== XELAEV_18033916mg (14_3_3 domain-containing protein) in Xenopus laevis ==

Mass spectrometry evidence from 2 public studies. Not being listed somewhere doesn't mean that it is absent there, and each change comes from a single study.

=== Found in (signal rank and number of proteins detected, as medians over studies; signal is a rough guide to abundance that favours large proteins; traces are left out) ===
D11 blastomere — #210 of 430 (1 study)
oocytes — #1300 of 5100 (1 study)

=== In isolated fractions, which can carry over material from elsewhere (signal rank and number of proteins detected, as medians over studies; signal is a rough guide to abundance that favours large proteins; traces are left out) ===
D11 blastomere, aspirated subcellular portion — #350 of 1200 (1 study)